Pja2 (E3 ubiquitin-protein ligase Praja-2) in Mus musculus

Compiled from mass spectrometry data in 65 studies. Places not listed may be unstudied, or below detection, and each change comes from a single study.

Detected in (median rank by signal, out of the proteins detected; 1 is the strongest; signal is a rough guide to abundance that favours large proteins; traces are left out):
- MIN6 cells	#1500 of 8300 (1 study)
- hippocampus	#3200 of 6500 (3 studies, 2700 to 5300)
- corpus callosum	#2800 of 4500 (1 study)
- liver	#3400 of 6500 (4 studies, 2500 to 6600)
- cerebellum	#3500 of 6900 (3 studies, 3100 to 4700)
- mast cells	#3800 of 6600 (1 study)
- striatum	#4100 of 7200 (4 studies, 2900 to 5300)
- cerebral cortex	#4100 of 6800 (5 studies, 3800 to 4700)
- NIH-3T3 cells	#3800 of 5700 (1 study)
- brain	#4100 of 6700 (11 studies, middle half 3500 to 4600)
- primary neurons	#4900 of 9200 (1 study)
- thalamus	#4800 of 8800 (1 study)
- dorsal root ganglion	#4600 of 7900 (3 studies, 3600 to 5600)
- MH22a cells	#4100 of 6300 (1 study)
- retina	#4600 of 7700 (1 study)
- prefrontal cortex	#4200 of 6400 (1 study)
- hypothalamus	#4100 of 6000 (1 study)
- cortical neurons	#4500 of 6900 (3 studies, 1800 to 5800)
- embryonic fibroblasts	#5000 of 8300 (4 studies, 4400 to 5300)
- spinal cord stem cell cultures	#4900 of 7700 (1 study)
- Th2 cells	#5100 of 7200 (1 study)
- hippocampal neurons	#5500 of 8000 (1 study)
- BV-2 cells	#5500 of 8100 (1 study)
- kidney	#7200 of 11000 (1 study)

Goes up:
- livers of adult female mice after 24 h fasting; hepatocyte Tsc1 knockout with RagA GTP vs wild type: 1.4× (n=4)
- mouse MH22a hepatoma cells; tirapazamine-resistant subline (kept in 5 µM tirapazamine) vs parental line: 1.3× (n=3)
- RAW264.7-Dox-Cas9 mouse macrophage cells with Cas9 induced by doxycycline; Psmb7 knockout vs ROSA control knockout, untreated: 2.6× (n=3)
- RAW264.7-Dox-Cas9 mouse macrophage cells with Cas9 induced by doxycycline; Psmb7 knockout vs ROSA control knockout, both stimulated with LPS: 3.8× (n=3)

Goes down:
- mouse Ba/F3 cells expressing FLT3-ITD with the insertion in the juxtamembrane domain; quizartinib (24 h) vs untreated: 2.7× (n=4)
- primary cortical neurons cultured from E16.5 C57BL/6 mouse embryos; NMDA-induced chemical LTD vs untreated: 1.6× (n=4)
- mouse embryonic fibroblasts and early iPSC colonies during reprogramming with Yamanaka factors; CYLD-deficient vs wild-type, day 4 of reprogramming: quantified only in WT day 4 (n=3)
- mouse embryonic fibroblasts and early iPSC colonies during reprogramming with Yamanaka factors; day 3 vs day 0 of reprogramming, wild-type: 2.1× (n=3)
- mouse embryonic fibroblasts with wild-type eIF2α (S/S); 200 nM halofuginone (5 h) vs untreated, in eIF2α S/S cells: 1.8× (n=2)
- mouse embryonic fibroblasts with non-phosphorylatable eIF2α (S51A, A/A); 200 nM halofuginone (5 h) vs untreated, in eIF2α A/A cells: 1.6× (n=2)
- mouse EPP2 pancreatic cancer cells with doxycycline-induced Cas9; Elp3 knockout vs control, both with 50 nM rapamycin: 1.7× (n=5)
- mouse EPP2 pancreatic cancer cells with doxycycline-induced Cas9; 50 nM rapamycin (40 h) vs DMSO in Ctu1 knockout cells: 1.7× (n=5)
- cranial motor neurons induced from mouse embryonic stem cells; cyclopiazonic acid (36 h) vs untreated: 1.6× (n=2)
- mouse embryonic fibroblast (MEF) cells; osmotic stress (sucrose 450 mosm/L, 24 h) vs control medium, both mock transfected: quantified only in mock control (n=5)
- primary hepatocytes isolated from liver of adult male C57BL/6NTac mice and 2D-cultured vs liver of adult male C57BL/6NTac mice; 24 h 2D culture of primary hepatocytes vs whole liver: 2.4× (n=8)
- sorted male germ cells from mouse testis; early diplotene vs late pachytene spermatocytes: quantified only in Late pachytene (n=3)

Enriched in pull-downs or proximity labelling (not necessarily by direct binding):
- anti-GFP pull-downs from mouse CAD cells; GFP-Eps8 pull-down vs GFP alone, both treated with 50 µM CK-666 for 1 h: quantified only in Eps8 CK-666 (n=5)
- biotin-phenol proximity-labeled streptavidin pull-downs from AAV-infected primary mouse cortical neurons; APEX2-CDK3 proximity labeling vs control AAV: 4.7× (n=3)
- streptavidin pull-downs from prostate of mice; Avi-PLEKHS1 pull-down vs untagged control pull-down, Pten wild type: 3.9× (n=2)

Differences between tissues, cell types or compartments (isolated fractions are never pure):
- mouse neural stem cells; nucleus vs cytosol: 5× lower (n=4)

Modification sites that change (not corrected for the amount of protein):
- S392 phosphorylation (Q80U04): mouse 3T3-L1 adipocytes differentiated in culture; insulin (100 nM, 10 min) vs no insulin, in control cells: quantified only in control insulin (n=6)
- S392 phosphorylation (Q80U04): mouse 3T3-L1 adipocytes differentiated in culture; insulin (100 nM, 10 min) vs no insulin, in MPQ-treated cells: quantified only in MPQ insulin (n=4)
- S81 phosphorylation (Q80U04): cultured hippocampal neurons from mouse embryos (DIV21); high KCl (56 mM, 5 min) vs low KCl (5.6 mM, 5 min): 1.7× higher (n=4)
- T282 phosphorylation (Q80U04): hippocampus of adult male C57BL/6N mice; pilocarpine-induced status epilepticus vs mock treatment, both 4 h after, diazepam given to both: 1.4× higher (n=4)